Drosophila melanogaster Dmel\CG12279 – Sulfurtransferase

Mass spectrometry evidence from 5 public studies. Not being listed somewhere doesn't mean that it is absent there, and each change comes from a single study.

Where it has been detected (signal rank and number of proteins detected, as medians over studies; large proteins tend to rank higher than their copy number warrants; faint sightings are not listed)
- larva | rank 2300 of 5000 (1 study)
- prepupa | rank 2600 of 6900 (1 study)
- head | rank 2600 of 5100 (2 studies, 1000 to 4200)

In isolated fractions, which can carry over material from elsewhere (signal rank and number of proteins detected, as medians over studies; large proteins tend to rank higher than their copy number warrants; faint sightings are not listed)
- L2-4 cells, membranes | rank 770 of 3900 (1 study)
- L2-4 cells, cytoplasm | rank 840 of 3300 (1 study)

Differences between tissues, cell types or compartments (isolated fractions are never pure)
- jump muscle vs flight muscle — Drosophila melanogaster — 1.3-fold higher (n=2)